## Small molecules in the heart of sedentary adult female F344 rats (negative-mode reversed-phase LC-MS)

Hearts were taken from female Fischer 344 rats, 6 months old at enrolment, that served as sedentary controls in an 8-week treadmill endurance-training program. Rather than running, the controls were placed on a stationary treadmill for 15 minutes a day, 5 days a week. The frozen tissue was ground to a powder and profiled by untargeted reversed-phase liquid chromatography–mass spectrometry in negative ion mode, which favours acids such as fatty acids, organic acids, nucleotides and bile acids.

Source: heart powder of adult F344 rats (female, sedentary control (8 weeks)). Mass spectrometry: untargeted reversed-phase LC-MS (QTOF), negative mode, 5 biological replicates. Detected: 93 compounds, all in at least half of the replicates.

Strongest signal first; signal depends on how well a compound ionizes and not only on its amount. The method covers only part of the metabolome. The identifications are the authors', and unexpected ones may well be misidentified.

| rank | molecule |
| --- | --- |
| 1 | AMP |
| 2 | Taurine |
| 3 | FA 20:4 |
| 4 | DHA |
| 5 | Citric acid |
| 6 | FA 16:0 |
| 7 | FA 18:1 |
| 8 | Taurocholic acid |
| 9 | Taurohyocholic acid |
| 10 | Lactic acid |
| 11 | FA 18:0 |
| 12 | FA 22:4 |
| 13 | Tryptophan |
| 14 | Uric acid |
| 15 | Phenylalanine |
| 16 | EPA |
| 17 | Succinic acid |
| 18 | Tauro-alpha-muricholic acid or Tauro-beta-muricholic acid |
| 19 | FA 20:1 |
| 20 | FA 18:3 |
| 21 | Glutamic acid |
| 22 | Malic acid |
| 23 | Sphingosine 1-phosphate |
| 24 | Glycocholic acid |
| 25 | Glycohyocholic acid |
| 26 | FA 22:5 |
| 27 | Tauromuricholic acid |
| 28 | Tyrosine |
| 29 | Glutamine |
| 30 | FA 16:1 |
| 31 | Tauro-alpha-muricholic acid |
| 32 | 2-Hydroxy-3-methylbutyric acid |
| 33 | 3-Hydroxybutyric acid |
| 34 | FA 20:3 |
| 35 | FA 18:4 |
| 36 | Aspartic acid |
| 37 | FA 14:0 |
| 38 | FA 20:2 |
| 39 | Cholic acid |
| 40 | FA 14:2 |
| 41 | FA 14:0;O |
| 42 | Taurochenodeoxycholic acid |
| 43 | Uridine |
| 44 | FA 17:0 |
| 45 | Histidine |
| 46 | Hydroxyphenyllactic acid |
| 47 | Kynurenic acid |
| 48 | FA 14:1 |
| 49 | Phenylacetic acid |
| 50 | Hippuric acid |
| 51 | 2-Hydroxybutyric acid |
| 52 | alpha-Muricholic acid |
| 53 | cis-Aconitic acid |
| 54 | FA 12:0;O |
| 55 | gamma-Glutamylleucine |
| 56 | Deoxycholic acid |
| 57 | FA 20:0 |
| 58 | FA 24:1 |
| 59 | Xanthosine |
| 60 | FA 15:0 |
| 61 | FA 17:1;O2 |
| 62 | Hyodeoxycholic acid |
| 63 | Tauroursodeoxycholic acid |
| 64 | FA 22:3 |
| 65 | Taurohyodeoxycholic acid |
| 66 | Glycochenodeoxycholic acid |
| 67 | Glycodeoxycholic acid |
| 68 | FA 19:1 |
| 69 | omega-Muricholic acid |
| 70 | Indoleacrylic acid |
| 71 | Chenodeoxycholic acid |
| 72 | beta-Muricholic acid |
| 73 | 4-Methyl-2-oxopentanoic acid |
| 74 | 3-Methyl-2-oxopentanoic acid |
| 75 | FA 26:0 |
| 76 | N-Acetylleucine |
| 77 | 3-Hydroxybenzoic acid |
| 78 | FA 8:0;O |
| 79 | Deoxycytidine |
| 80 | Glycoursodeoxycholic acid |
| 81 | Glycohyodeoxycholic acid |
| 82 | FA 12:1 |
| 83 | Serine |
| 84 | N-Methylaspartic acid |
| 85 | gamma-Glutamylisoleucine |
| 86 | Glutaric acid |
| 87 | N-Acetylphenylalanine |
| 88 | Indolelactic acid |
| 89 | Phenyllactic acid |
| 90 | Hydroxyindoleacetic acid |
| 91 | Ursodeoxycholic acid |
| 92 | Suberic acid |
| 93 | FA 12:2 |

AMP and taurine lead the list. Taurine is abundant in cardiac muscle, while much of the AMP signal likely comes from ATP breakdown during sampling. They are followed by the long-chain polyunsaturated fatty acids arachidonic acid and DHA and by the citric acid cycle intermediate citrate. Conjugated bile acids such as taurocholic acid are made in the liver, so they most likely come from blood held in the heart tissue.